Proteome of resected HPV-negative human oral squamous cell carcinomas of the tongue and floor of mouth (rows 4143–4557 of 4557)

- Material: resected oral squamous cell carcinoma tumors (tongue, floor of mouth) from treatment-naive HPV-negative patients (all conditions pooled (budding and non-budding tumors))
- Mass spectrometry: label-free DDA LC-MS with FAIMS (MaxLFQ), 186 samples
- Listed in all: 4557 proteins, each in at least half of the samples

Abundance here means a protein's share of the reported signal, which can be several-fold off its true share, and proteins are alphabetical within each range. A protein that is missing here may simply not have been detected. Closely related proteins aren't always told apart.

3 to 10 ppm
gene,protein id,description
AASS,Q9UDR5,"Alpha-aminoadipic semialdehyde synthase, mitochondrial"
ABCB7,O75027,"Iron-sulfur clusters transporter ABCB7, mitochondrial"
ABHD10,Q9NUJ1,"Palmitoyl-protein thioesterase ABHD10, mitochondrial"
ABHD5,Q8WTS1,1-acylglycerol-3-phosphate O-acyltransferase ABHD5
ABI3,Q9P2A4,ABI gene family member 3
ACP3,P15309,Prostatic acid phosphatase
ACTN3,Q08043,Alpha-actinin-3
ACYP1,P07311,Acylphosphatase-1
ADAMTSL4,Q6UY14,ADAMTS-like protein 4
ADRA2A,P08913,Alpha-2A adrenergic receptor
AGK,Q53H12,"Acylglycerol kinase, mitochondrial"
AKTIP,Q9H8T0,AKT-interacting protein
ANKLE2,Q86XL3,Ankyrin repeat and LEM domain-containing protein 2
ANKRD13A,Q8IZ07,Ankyrin repeat domain-containing protein 13A
ANKRD17,O75179,Ankyrin repeat domain-containing protein 17
ANKRD44,Q8N8A2,Serine/threonine-protein phosphatase 6 regulatory ankyrin repeat subunit B
ANKS1A,Q92625,Ankyrin repeat and SAM domain-containing protein 1A
ANKZF1,Q9H8Y5,tRNA endonuclease ANKZF1
APAF1,O14727,Apoptotic protease-activating factor 1
APBB2,Q92870,Amyloid beta precursor protein binding family B member 2
APOOL,Q6UXV4,MICOS complex subunit MIC27
ARHGAP35,Q9NRY4,Rho GTPase-activating protein 35
ARHGEF10,O15013,Rho guanine nucleotide exchange factor 10
ARHGEF17,Q96PE2,Rho guanine nucleotide exchange factor 17
ARIH2,O95376,E3 ubiquitin-protein ligase ARIH2
ARMH3,Q5T2E6,Armadillo-like helical domain-containing protein 3
ARSB,P15848,Arylsulfatase B
ASAP1,Q9ULH1,"Arf-GAP with SH3 domain, ANK repeat and PH domain-containing protein 1"
ATF7,P17544,Cyclic AMP-dependent transcription factor ATF-7
ATG4B,Q9Y4P1,Cysteine protease ATG4B
ATG5,Q9H1Y0,Autophagy protein 5
ATXN2,Q99700,Ataxin-2
AUH,Q13825,"Methylglutaconyl-CoA hydratase, mitochondrial"
BAG5,Q9UL15,BAG family molecular chaperone regulator 5
BANK1,Q8NDB2,B-cell scaffold protein with ankyrin repeats
BAZ1A,Q9NRL2,Bromodomain adjacent to zinc finger domain protein 1A
BAZ2A,Q9UIF9,Bromodomain adjacent to zinc finger domain protein 2A
BCKDK,O14874,Branched-chain alpha-ketoacid dehydrogenase kinase
BCL2L1,Q07817,Bcl-2-like protein 1
BNC1,Q01954,Zinc finger protein basonuclin-1
BRD1,O95696,Bromodomain-containing protein 1
BTK,Q06187,Tyrosine-protein kinase BTK
C1RL,Q9NZP8,Complement C1r subcomponent-like protein
CACTIN,Q8WUQ7,Splicing factor Cactin
CAMSAP2,Q08AD1,Calmodulin-regulated spectrin-associated protein 2
CAPN5,O15484,Calpain-5
CARD19,Q96LW7,Caspase recruitment domain-containing protein 19
CBL,P22681,E3 ubiquitin-protein ligase CBL
CBR4,Q8N4T8,3-oxoacyl-[acyl-carrier-protein] reductase
CCDC80,Q76M96,Coiled-coil domain-containing protein 80
CCM2,Q9BSQ5,Cerebral cavernous malformations 2 protein
CD1A,P06126,T-cell surface glycoprotein CD1a
CD276,Q5ZPR3,CD276 antigen
CD84,Q9UIB8,SLAM family member 5
CDC23,Q9UJX2,Cell division cycle protein 23 homolog
CDK2,P24941,Cyclin-dependent kinase 2
CEBPB,P17676,CCAAT/enhancer-binding protein beta
CEBPD,P49716,CCAAT/enhancer-binding protein delta
CHD1L,Q86WJ1,Chromodomain-helicase-DNA-binding protein 1-like
CLIP2,Q9UDT6,CAP-Gly domain-containing linker protein 2
COA6,Q5JTJ3,Cytochrome c oxidase assembly factor 6 homolog
COG5,Q9UP83,Conserved oligomeric Golgi complex subunit 5
COIL,P38432,Coilin
COL16A1,Q07092,Collagen alpha-1(XVI) chain
COQ9,O75208,"Ubiquinone biosynthesis protein COQ9, mitochondrial"
CPTP,Q5TA50,Ceramide-1-phosphate transfer protein
CRYL1,Q9Y2S2,Lambda-crystallin homolog
CSNK1G1,Q9HCP0,Casein kinase I isoform gamma-1
CTSH,P09668,Pro-cathepsin H
CUL4A,Q13619,Cullin-4A
CUTC,Q9NTM9,Copper homeostasis protein cutC homolog
CXADR,P78310,Coxsackievirus and adenovirus receptor
CYP1B1,Q16678,Cytochrome P450 1B1
CYRIA,Q9H0Q0,CYFIP-related Rac1 interactor A
CYTH3,O43739,Cytohesin-3
DCAKD,Q8WVC6,Dephospho-CoA kinase domain-containing protein
DCUN1D1,Q96GG9,DCN1-like protein 1
DDX31,Q9H8H2,ATP-dependent DNA helicase DDX31
DDX56,Q9NY93,Probable ATP-dependent RNA helicase DDX56
DEGS1,O15121,Sphingolipid delta(4)-desaturase DES1
DENND4C,Q5VZ89,DENN domain-containing protein 4C
DGAT1,O75907,Diacylglycerol O-acyltransferase 1
DGKZ,Q13574,Diacylglycerol kinase zeta
DHRS9,Q9BPW9,Dehydrogenase/reductase SDR family member 9
DHX37,Q8IY37,Probable ATP-dependent RNA helicase DHX37
DHX57,Q6P158,Putative ATP-dependent RNA helicase DHX57
DIAPH2,O60879,Protein diaphanous homolog 2
DNAJB12,Q9NXW2,DnaJ homolog subfamily B member 12
DNTTIP1,Q9H147,Deoxynucleotidyltransferase terminal-interacting protein 1
DPP4,P27487,Dipeptidyl peptidase 4
DPY19L3,Q6ZPD9,Protein C-mannosyl-transferase DPY19L3
EED,O75530,Polycomb protein EED
EGLN1,Q9GZT9,Egl nine homolog 1
EHMT1,Q9H9B1,Histone-lysine N-methyltransferase EHMT1
EIF1AY,O14602,"Eukaryotic translation initiation factor 1A, Y-chromosomal"
EIF2D,P41214,Eukaryotic translation initiation factor 2D
EIF4ENIF1,Q9NRA8,Eukaryotic translation initiation factor 4E transporter
EIPR1,Q53HC9,EARP and GARP complex-interacting protein 1
ELMO3,Q96BJ8,Engulfment and cell motility protein 3
ELP1,O95163,Elongator complex protein 1
EPHB4,P54760,Ephrin type-B receptor 4
EPM2AIP1,Q7L775,EPM2A-interacting protein 1
EPN2,O95208,Epsin-2
ERCC3,P19447,General transcription and DNA repair factor IIH helicase/translocase subunit XPB
FAF1,Q9UNN5,FAS-associated factor 1
FAM136A,Q96C01,Protein FAM136A
FBXO22,Q8NEZ5,F-box only protein 22
FBXO6,Q9NRD1,F-box only protein 6
FCHO2,Q0JRZ9,F-BAR domain only protein 2
FCSK,Q8N0W3,L-fucose kinase
FDFT1,P37268,Squalene synthase
FLYWCH2,Q96CP2,FLYWCH family member 2
FN3K,Q9H479,Fructosamine-3-kinase
FNDC1,Q4ZHG4,Fibronectin type III domain-containing protein 1
FOSL2,P15408,Fos-related antigen 2
FURIN,P09958,Furin
FUT8,Q9BYC5,"Alpha-(1,6)-fucosyltransferase"
FYCO1,Q9BQS8,FYVE and coiled-coil domain-containing protein 1
GALNT3,Q14435,Polypeptide N-acetylgalactosaminyltransferase 3
GAMT,Q14353,Guanidinoacetate N-methyltransferase
GASK1B,Q6UWH4,Golgi-associated kinase 1B
GHDC,Q8N2G8,GH3 domain-containing protein
GLMN,Q92990,Glomulin
GLT8D1,Q68CQ7,Glycosyltransferase 8 domain-containing protein 1
GNA11,P29992,Guanine nucleotide-binding protein subunit alpha-11
GNB1L,Q9BYB4,Guanine nucleotide-binding protein subunit beta-like protein 1
GNB4,Q9HAV0,Guanine nucleotide-binding protein subunit beta-4
GNPNAT1,Q96EK6,Glucosamine 6-phosphate N-acetyltransferase
GOLGA1,Q92805,Golgin subfamily A member 1
GOLM1,Q8NBJ4,Golgi membrane protein 1
GPC6,Q9Y625,Glypican-6
GPKOW,Q92917,G-patch domain and KOW motifs-containing protein
GRAP2,O75791,GRB2-related adapter protein 2
GSTT1,P30711,Glutathione S-transferase theta-1
GTF2H2,Q13888,General transcription factor IIH subunit 2
GTF3C4,Q9UKN8,General transcription factor 3C polypeptide 4
GUCY1A1,Q02108,Guanylate cyclase soluble subunit alpha-1
HAX1,O00165,HCLS1-associated protein X-1
HDAC3,O15379,Histone deacetylase 3
HDAC7,Q8WUI4,Histone deacetylase 7
HIP1,O00291,Huntingtin-interacting protein 1
HIRIP3,Q9BW71,HIRA-interacting protein 3
HLA-DQA1,P01909,"HLA class II histocompatibility antigen, DQ alpha 1 chain"
HMCN1,Q96RW7,Hemicentin-1
HMGA2,P52926,High mobility group protein HMGI-C
HMGN1,P05114,Non-histone chromosomal protein HMG-14
HOOK2,Q96ED9,Protein Hook homolog 2
HPF1,Q9NWY4,Histone PARylation factor 1
HS1BP3,Q53T59,HCLS1-binding protein 3
HSP90AA4P,Q58FG1,Putative heat shock protein HSP 90-alpha A4
HSPA12B,Q96MM6,Heat shock 70 kDa protein 12B
HTT,P42858,Huntingtin
IFIH1,Q9BYX4,Interferon-induced helicase C domain-containing protein 1
IFIT5,Q13325,Interferon-induced protein with tetratricopeptide repeats 5
IGFALS,P35858,Insulin-like growth factor-binding protein complex acid labile subunit
IGFBP2,P18065,Insulin-like growth factor-binding protein 2
IGFBP5,P24593,Insulin-like growth factor-binding protein 5
IGHV2-26,A0A0B4J1V2,Immunoglobulin heavy variable 2-26
IL36G,Q9NZH8,Interleukin-36 gamma
IMPDH1,P20839,Inosine-5'-monophosphate dehydrogenase 1
INTS11,Q5TA45,Integrator complex subunit 11
INTS13,Q9NVM9,Integrator complex subunit 13
INTS14,Q96SY0,Integrator complex subunit 14
INTS5,Q6P9B9,Integrator complex subunit 5
INTS6,Q9UL03,Integrator complex subunit 6
IRAK4,Q9NWZ3,Interleukin-1 receptor-associated kinase 4
IRF3,Q14653,Interferon regulatory factor 3
IRGQ,Q8WZA9,Immunity-related GTPase family Q protein
ITGAL,P20701,Integrin alpha-L
JAK1,P23458,Tyrosine-protein kinase JAK1
JMJD6,Q6NYC1,Bifunctional arginine demethylase and lysyl-hydroxylase JMJD6
KCTD21,Q4G0X4,BTB/POZ domain-containing protein KCTD21
KEAP1,Q14145,Kelch-like ECH-associated protein 1
KHDRBS3,O75525,"KH domain-containing, RNA-binding, signal transduction-associated protein 3"
KIF13A,Q9H1H9,Kinesin-like protein KIF13A
KIF1B,O60333,Kinesin-like protein KIF1B
KIF21A,Q7Z4S6,Kinesin-like protein KIF21A
KSR1,Q8IVT5,Kinase suppressor of Ras 1
L2HGDH,Q9H9P8,"L-2-hydroxyglutarate dehydrogenase, mitochondrial"
L3HYPDH,Q96EM0,Trans-3-hydroxy-L-proline dehydratase
LCK,P06239,Tyrosine-protein kinase Lck
LGALSL,Q3ZCW2,Galectin-related protein
LIG1,P18858,DNA ligase 1
LPCAT1,Q8NF37,Lysophosphatidylcholine acyltransferase 1
LPIN3,Q9BQK8,Phosphatidate phosphatase LPIN3
LRCH4,O75427,Leucine-rich repeat and calponin homology domain-containing protein 4
LRSAM1,Q6UWE0,E3 ubiquitin-protein ligase LRSAM1
LRWD1,Q9UFC0,Leucine-rich repeat and WD repeat-containing protein 1
LSM12,Q3MHD2,Protein LSM12
LSM8,O95777,U6 snRNA-associated Sm-like protein LSm8
LTN1,O94822,E3 ubiquitin-protein ligase listerin
LZTFL1,Q9NQ48,Leucine zipper transcription factor-like protein 1
MAIP1,Q8WWC4,"m-AAA protease-interacting protein 1, mitochondrial"
MAPRE2,Q15555,Microtubule-associated protein RP/EB family member 2
MARCHF5,Q9NX47,E3 ubiquitin-protein ligase MARCHF5
MARK1,Q9P0L2,Serine/threonine-protein kinase MARK1
MBD1,Q9UIS9,Methyl-CpG-binding domain protein 1
MCL1,Q07820,Induced myeloid leukemia cell differentiation protein Mcl-1
MCMBP,Q9BTE3,Mini-chromosome maintenance complex-binding protein
MDC1,Q14676,Mediator of DNA damage checkpoint protein 1
MDK,P21741,Midkine
MED1,Q15648,Mediator of RNA polymerase II transcription subunit 1
MED15,Q96RN5,Mediator of RNA polymerase II transcription subunit 15
MFN1,Q8IWA4,Mitofusin-1
MICAL3,Q7RTP6,[F-actin]-monooxygenase MICAL3
MICU1,Q9BPX6,"Calcium uptake protein 1, mitochondrial"
MIDEAS,Q6PJG2,Mitotic deacetylase-associated SANT domain protein
MIPEP,Q99797,Mitochondrial intermediate peptidase
MKRN2,Q9H000,E3 ubiquitin-protein ligase makorin-2
MLKL,Q8NB16,Mixed lineage kinase domain-like protein
MMGT1,Q8N4V1,ER membrane protein complex subunit 5
MNAT1,P51948,CDK-activating kinase assembly factor MAT1
MON2,Q7Z3U7,Protein MON2 homolog
MORC2,Q9Y6X9,ATPase MORC2
MORC3,Q14149,MORC family CW-type zinc finger protein 3
MORF4L1,Q9UBU8,Mortality factor 4-like protein 1
MRGBP,Q9NV56,MRG/MORF4L-binding protein
MROH1,Q8NDA8,Maestro heat-like repeat-containing protein family member 1
MRPL33,O75394,Large ribosomal subunit protein bL33m
MRPL35,Q9NZE8,Large ribosomal subunit protein bL35m
MRPL48,Q96GC5,Large ribosomal subunit protein mL48
MRPS2,Q9Y399,Small ribosomal subunit protein uS2m
MRPS21,P82921,Small ribosomal subunit protein bS21m
MRPS26,Q9BYN8,Small ribosomal subunit protein mS26
MRPS27,Q92552,Small ribosomal subunit protein mS27
MTIF3,Q9H2K0,"Translation initiation factor IF-3, mitochondrial"
MTM1,Q13496,Myotubularin
MTMR1,Q13613,Phosphatidylinositol-3-phosphate phosphatase MTMR1
NADSYN1,Q6IA69,Glutamine-dependent NAD(+) synthetase
NAV2,Q8IVL1,Neuron navigator 2
NAXD,Q8IW45,ATP-dependent (S)-NAD(P)H-hydrate dehydratase
NBEAL2,Q6ZNJ1,Neurobeachin-like protein 2
NBN,O60934,Nibrin
NCAPG,Q9BPX3,Condensin complex subunit 3
NCDN,Q9UBB6,Neurochondrin
NELFCD,Q8IXH7,Negative elongation factor C/D
NFKBIB,Q15653,NF-kappa-B inhibitor beta
NHLRC3,Q5JS37,NHL repeat-containing protein 3
NIPBL,Q6KC79,Nipped-B-like protein
NKIRAS2,Q9NYR9,NF-kappa-B inhibitor-interacting Ras-like protein 2
NKRF,O15226,NF-kappa-B-repressing factor
NLE1,Q9NVX2,Notchless protein homolog 1
NMRAL1,Q9HBL8,NmrA-like family domain-containing protein 1
NOC3L,Q8WTT2,Nucleolar complex protein 3 homolog
NOC4L,Q9BVI4,Nucleolar complex protein 4 homolog
NOL9,Q5SY16,Polynucleotide 5'-hydroxyl-kinase NOL9
NOP14,P78316,Nucleolar protein 14
NPM3,O75607,Nucleoplasmin-3
NSA2,O95478,Ribosome biogenesis protein NSA2 homolog
NSUN5,Q96P11,28S rRNA (cytosine-C(5))-methyltransferase
NUP188,Q5SRE5,Nucleoporin NUP188
NUP85,Q9BW27,Nuclear pore complex protein Nup85
OCRL,Q01968,Inositol polyphosphate 5-phosphatase OCRL
ODR4,Q5SWX8,Protein odr-4 homolog
OSBPL5,Q9H0X9,Oxysterol-binding protein-related protein 5
OXR1,Q8N573,Oxidation resistance protein 1
PAAF1,Q9BRP4,Proteasomal ATPase-associated factor 1
PARD3,Q8TEW0,Partitioning defective 3 homolog
PARN,O95453,Poly(A)-specific ribonuclease PARN
PCM1,Q15154,Pericentriolar material 1 protein
PDPK1,O15530,3-phosphoinositide-dependent protein kinase 1
PEX6,Q13608,Peroxisomal ATPase PEX6
PFDN5,Q99471,Prefoldin subunit 5
PHF2,O75151,Lysine-specific demethylase PHF2
PHF3,Q92576,PHD finger protein 3
PHIP,Q8WWQ0,PH-interacting protein
PHLDA2,Q53GA4,Pleckstrin homology-like domain family A member 2
PHLDB2,Q86SQ0,Pleckstrin homology-like domain family B member 2
PIGO,Q8TEQ8,"GPI ethanolamine phosphate transferase 3, catalytic subunit"
PISD,Q9UG56,"Phosphatidylserine decarboxylase proenzyme, mitochondrial"
PLA2G15,Q8NCC3,Lysosomal phospholipase A and acyltransferase
PLA2G2A,P14555,"Phospholipase A2, membrane associated"
PLCB2,Q00722,"1-phosphatidylinositol 4,5-bisphosphate phosphodiesterase beta-2"
PLD2,O14939,Phospholipase D2
PLEKHA4,Q9H4M7,Pleckstrin homology domain-containing family A member 4
PLXND1,Q9Y4D7,Plexin-D1
PM20D2,Q8IYS1,Xaa-Arg dipeptidase
PMM1,Q92871,Phosphomannomutase 1
PODN,Q7Z5L7,Podocan
POTEE,Q6S8J3,POTE ankyrin domain family member E
PPP4R3A,Q6IN85,Serine/threonine-protein phosphatase 4 regulatory subunit 3A
PPP6R2,O75170,Serine/threonine-protein phosphatase 6 regulatory subunit 2
PPP6R3,Q5H9R7,Serine/threonine-protein phosphatase 6 regulatory subunit 3
PRAG1,Q86YV5,Inactive tyrosine-protein kinase PRAG1
PRC1,O43663,Protein regulator of cytokinesis 1
PREX1,Q8TCU6,"Phosphatidylinositol 3,4,5-trisphosphate-dependent Rac exchanger 1 protein"
PRKG1,Q13976,cGMP-dependent protein kinase 1
PRRC2B,Q5JSZ5,Protein PRRC2B
PTP4A2,Q12974,Protein tyrosine phosphatase type IVA 2
PTPRJ,Q12913,Receptor-type tyrosine-protein phosphatase eta
QTRT2,Q9H974,Queuine tRNA-ribosyltransferase accessory subunit 2
RAB22A,Q9UL26,Ras-related protein Rab-22A
RAB6C,Q9H0N0,Ras-related protein Rab-6C
RABEP2,Q9H5N1,Rab GTPase-binding effector protein 2
RALGAPB,Q86X10,Ral GTPase-activating protein subunit beta
RBM47,A0AV96,RNA-binding protein 47
RBPMS,Q93062,RNA-binding protein with multiple splicing
RFC1,P35251,Replication factor C subunit 1
RFC3,P40938,Replication factor C subunit 3
RICTOR,Q6R327,Rapamycin-insensitive companion of mTOR
RIOX1,Q9H6W3,Ribosomal oxygenase 1
RMND1,Q9NWS8,Required for meiotic nuclear division protein 1 homolog
RNASEH2C,Q8TDP1,Ribonuclease H2 subunit C
RNASEL,Q05823,2-5A-dependent ribonuclease
RNF170,Q96K19,E3 ubiquitin-protein ligase RNF170
RNF181,Q9P0P0,E3 ubiquitin-protein ligase RNF181
RNF20,Q5VTR2,E3 ubiquitin-protein ligase BRE1A
RNGTT,O60942,mRNA-capping enzyme
ROBO1,Q9Y6N7,Roundabout homolog 1
RPF1,Q9H9Y2,Ribosome production factor 1
RPP25L,Q8N5L8,Ribonuclease P protein subunit p25-like protein
RRM2B,Q7LG56,Ribonucleoside-diphosphate reductase subunit M2 B
RRP7A,Q9Y3A4,Ribosomal RNA-processing protein 7 homolog A
RSF1,Q96T23,Remodeling and spacing factor 1
RTF1,Q92541,RNA polymerase-associated protein RTF1 homolog
SAA4,P35542,Serum amyloid A-4 protein
SAMD9L,Q8IVG5,Sterile alpha motif domain-containing protein 9-like
SCAF8,Q9UPN6,SR-related and CTD-associated factor 8
SCD5,Q86SK9,Stearoyl-CoA desaturase 5
SCFD2,Q8WU76,Sec1 family domain-containing protein 2
SCPEP1,Q9HB40,Retinoid-inducible serine carboxypeptidase
SELENOT,P62341,Thioredoxin reductase-like selenoprotein T
SERPINE1,P05121,Plasminogen activator inhibitor 1
SETDB1,Q15047,Histone-lysine N-methyltransferase SETDB1
SF3B5,Q9BWJ5,Splicing factor 3B subunit 5
SH3BGRL2,Q9UJC5,SH3 domain-binding glutamic acid-rich-like protein 2
SH3PXD2A,Q5TCZ1,SH3 and PX domain-containing protein 2A
SIRT2,Q8IXJ6,NAD-dependent protein deacetylase sirtuin-2
SIRT5,Q9NXA8,"NAD-dependent protein deacylase sirtuin-5, mitochondrial"
SLC12A2,P55011,Solute carrier family 12 member 2
SLC12A9,Q9BXP2,Solute carrier family 12 member 9
SLMAP,Q14BN4,Sarcolemmal membrane-associated protein
SLX9,Q9NSI2,Ribosome biogenesis protein SLX9 homolog
SMC6,Q96SB8,Structural maintenance of chromosomes protein 6
SMG9,Q9H0W8,Nonsense-mediated mRNA decay factor SMG9
SMN1,Q16637,Survival motor neuron protein
SMPD4,Q9NXE4,Sphingomyelin phosphodiesterase 4
SNX33,Q8WV41,Sorting nexin-33
SP110,Q9HB58,Sp110 nuclear body protein
SPECC1L,Q69YQ0,Cytospin-A
SPG11,Q96JI7,Spatacsin
SPON1,Q9HCB6,Spondin-1
SPOUT1,Q5T280,28S rRNA (uridine-N(3))-methyltransferase
SPTLC2,O15270,Serine palmitoyltransferase 2
SRFBP1,Q8NEF9,Serum response factor-binding protein 1
SRPX2,O60687,Sushi repeat-containing protein SRPX2
STAG1,Q8WVM7,Cohesin subunit SA-1
STAM,Q92783,Signal transducing adapter molecule 1
STAP2,Q9UGK3,Signal-transducing adaptor protein 2
STK11IP,Q8N1F8,Serine/threonine-protein kinase 11-interacting protein
STK38L,Q9Y2H1,Serine/threonine-protein kinase 38-like
SURF1,Q15526,Surfeit locus protein 1
SUSD2,Q9UGT4,Sushi domain-containing protein 2
SYAP1,Q96A49,Synapse-associated protein 1
SYNE1,Q8NF91,Nesprin-1
TAF9,Q16594,Transcription initiation factor TFIID subunit 9
TAMM41,Q96BW9,"Phosphatidate cytidylyltransferase, mitochondrial"
TANC1,Q9C0D5,Protein TANC1
TAPBPL,Q9BX59,Tapasin-related protein
TBC1D10C,Q8IV04,Carabin
TBC1D17,Q9HA65,TBC1 domain family member 17
TBC1D5,Q92609,TBC1 domain family member 5
TERF2,Q15554,Telomeric repeat-binding factor 2
TEX264,Q9Y6I9,Testis-expressed protein 264
THBS3,P49746,Thrombospondin-3
THOC6,Q86W42,THO complex subunit 6
TLR2,O60603,Toll-like receptor 2
TMED3,Q9Y3Q3,Transmembrane emp24 domain-containing protein 3
TMEM245,Q9H330,Transmembrane protein 245
TMEM259,Q4ZIN3,Membralin
TMEM68,Q96MH6,DGAT1/2-independent enzyme synthesizing storage lipids
TNK1,Q13470,Non-receptor tyrosine-protein kinase TNK1
TNS4,Q8IZW8,Tensin-4
TOE1,Q96GM8,Target of EGR1 protein 1
TOM1L2,Q6ZVM7,TOM1-like protein 2
TOP2A,P11388,DNA topoisomerase 2-alpha
TOR2A,Q5JU69,Torsin-2A
TRAFD1,O14545,TRAF-type zinc finger domain-containing protein 1
TRAPPC11,Q7Z392,Trafficking protein particle complex subunit 11
TREX1,Q9NSU2,Three-prime repair exonuclease 1
TRIM33,Q9UPN9,E3 ubiquitin-protein ligase TRIM33
TRMT1,Q9NXH9,tRNA (guanine(26)-N(2))-dimethyltransferase
TTC38,Q5R3I4,Tetratricopeptide repeat protein 38
TUBB1,Q9H4B7,Tubulin beta-1 chain
TUBGCP3,Q96CW5,Gamma-tubulin complex component 3
TUBGCP6,Q96RT7,Gamma-tubulin complex component 6
TUT7,Q5VYS8,Terminal uridylyltransferase 7
TYROBP,O43914,TYRO protein tyrosine kinase-binding protein
UBR7,Q8N806,Putative E3 ubiquitin-protein ligase UBR7
UCK2,Q9BZX2,Uridine-cytidine kinase 2
UEVLD,Q8IX04,Ubiquitin-conjugating enzyme E2 variant 3
USE1,Q9NZ43,Vesicle transport protein USE1
USP11,P51784,Ubiquitin carboxyl-terminal hydrolase 11
USP19,O94966,Ubiquitin carboxyl-terminal hydrolase 19
USP24,Q9UPU5,Ubiquitin carboxyl-terminal hydrolase 24
UTP15,Q8TED0,U3 small nucleolar RNA-associated protein 15 homolog
VPS26C,O14972,Vacuolar protein sorting-associated protein 26C
VPS28,Q9UK41,Vacuolar protein sorting-associated protein 28 homolog
VPS39,Q96JC1,Vam6/Vps39-like protein
VRK2,Q86Y07,Serine/threonine-protein kinase VRK2
VWA8,A3KMH1,von Willebrand factor A domain-containing protein 8
WDHD1,O75717,WD repeat and HMG-box DNA-binding protein 1
WDR46,O15213,WD repeat-containing protein 46
WDR5,P61964,WD repeat-containing protein 5
WIZ,O95785,Protein Wiz
WTAP,Q15007,Pre-mRNA-splicing regulator WTAP
XIAP,P98170,E3 ubiquitin-protein ligase XIAP
YIPF5,Q969M3,Protein YIPF5
ZC3H7A,Q8IWR0,Zinc finger CCCH domain-containing protein 7A
ZGPAT,Q8N5A5,Zinc finger CCCH-type with G patch domain-containing protein
ZMYND8,Q9ULU4,MYND-type zinc finger-containing chromatin reader ZMYND8
ZNF384,Q8TF68,Zinc finger protein 384
ZNF598,Q86UK7,E3 ubiquitin-protein ligase ZNF598
ZZEF1,O43149,Zinc finger ZZ-type and EF-hand domain-containing protein 1

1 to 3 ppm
gene name,protein id,name
ECSIT,Q9BQ95,"Evolutionarily conserved signaling intermediate in Toll pathway, mitochondrial"